# Escherichia coli lysS (Lysine--tRNA ligase)

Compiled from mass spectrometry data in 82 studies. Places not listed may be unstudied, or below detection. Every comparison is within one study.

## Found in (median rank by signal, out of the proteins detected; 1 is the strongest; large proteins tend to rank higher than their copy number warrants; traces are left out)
cultured cells (Escherichia coli with Escherichia virus T7) [rank 92 of 2700 (1 study)]
cultured cells [rank 170 of 1600 (67 studies, middle half 110 to 250)]
cultured cells (Escherichia coli with Escherichia phage hildybeyeler) [rank 220 of 2400 (1 study)]
biofilm [rank 210 of 2100 (2 studies, 180 to 250)]
cultured cells (Escherichia coli with Eggerthella lenta) [rank 170 of 1300 (1 study)]
adhered cells [rank 170 of 1000 (1 study)]
SNU-C5 cells (Homo sapiens with Escherichia coli) [rank 4400 of 9100 (1 study)]

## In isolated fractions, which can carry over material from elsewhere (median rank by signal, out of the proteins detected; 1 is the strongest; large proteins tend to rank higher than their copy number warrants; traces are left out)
cultured cells, Tris-soluble fraction [rank 51 of 830 (1 study)]
cultured cells, 30S ribosomal particles [rank 64 of 1000 (1 study)]
cultured cells, OOPS interphase [rank 68 of 1100 (1 study)]
cultured cells, 20S particles [rank 83 of 1100 (1 study)]
cultured cells, ribosomes [rank 68 of 660 (1 study)]
cultured cells, soluble high molecular weight fraction [rank 120 of 1800 (1 study)]
cultured cells, inclusion bodies [rank 100 of 1100 (1 study)]
culture medium (Escherichia phage lambda with Escherichia coli) [rank 120 of 1500 (1 study)]
cultured cells, soluble fraction [rank 170 of 2100 (1 study)]
cultured cells, membrane vesicles [rank 180 of 1500 (1 study)]
cultured cells, membrane vesicles, gradient fraction 8 [rank 210 of 2000 (1 study)]
cultured cells, membrane vesicles, gradient fraction 10 [rank 180 of 1100 (1 study)]
cultured cells, 40S particles [rank 180 of 1000 (1 study)]
cultured cells, membrane vesicles, gradient fraction 7 [rank 290 of 2000 (1 study)]
cultured cells, membrane vesicles, gradient fraction 11 [rank 290 of 1900 (1 study)]
cultured cells, 50S ribosomal subunits [rank 160 of 560 (1 study)]
cultured cells, insoluble fraction [rank 280 of 1600 (2 studies, 140 to 420)]
cultured cells, 50S ribosomal particles [rank 230 of 860 (1 study)]
cultured cells, membrane vesicles, gradient fraction 6 [rank 350 of 2000 (1 study)]
cultured cells, membranes [rank 370 of 2000 (1 study)]
cultured cells, protein aggregates [rank 470 of 2400 (1 study)]
cultured cells, membrane vesicles, gradient fraction 5 [rank 480 of 2000 (1 study)]
cultured cells, membrane vesicles, gradient fraction 3 [rank 480 of 1600 (1 study)]
cultured cells, membrane vesicles, gradient fraction 4 [rank 550 of 2000 (1 study)]

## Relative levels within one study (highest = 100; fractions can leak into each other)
fractions of cultured cells: membrane vesicles, gradient fraction 8 100, membrane vesicles 96, membrane vesicles, gradient fraction 10 80, membrane vesicles, gradient fraction 7 76, down to membrane vesicles, gradient fraction 3 44
fractions of cultured cells: Tris-soluble fraction 100, Tris/Triton X-100-soluble fraction 2

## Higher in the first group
periplasmic hGH production (Hbp signal peptide) vs empty vector, in Escherichia coli W3110 Δrha cells carrying a rhamnose-inducible expression vector, grown in LB: 1.8× (n=3)
tusA deletion vs wild type, in Escherichia coli BW25113 cells grown anaerobically in LB with nitrate: 1.6× (n=3)
mnmA deletion vs wild type, in Escherichia coli BW25113 cells grown anaerobically in LB with nitrate: 1.7× (n=3)
glucose plus casamino acids vs glucose only, strain LY177, in Escherichia coli cells grown in M9 minimal medium: 2.1× (n=3)
EPEC-0 infection (2 h) vs uninfected, in human SNU-C5 colorectal cancer cells: 8.1× (n=2)
EPEC-1 infection (2 h) vs uninfected, in human SNU-C5 colorectal cancer cells: 41× (n=2)
EPEC-2 infection (2 h) vs uninfected, in human SNU-C5 colorectal cancer cells: 32× (n=2)
EPEC-1 TirAA infection (2 h) vs uninfected, in human SNU-C5 colorectal cancer cells: 50× (n=2)

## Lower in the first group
L31 deletion vs wild type, in Escherichia coli K-12 MG1655 cells: 2× (n=3)
90 min outgrowth vs stationary phase (0 min), in Escherichia coli K-12 cells growing in LB: 1.6× (n=2)

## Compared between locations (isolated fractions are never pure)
Tris/Triton X-100-soluble fraction vs Tris-soluble fraction, in Escherichia coli K-12 MG1655 cells grown in LB to early stationary phase: 31× lower (n=3)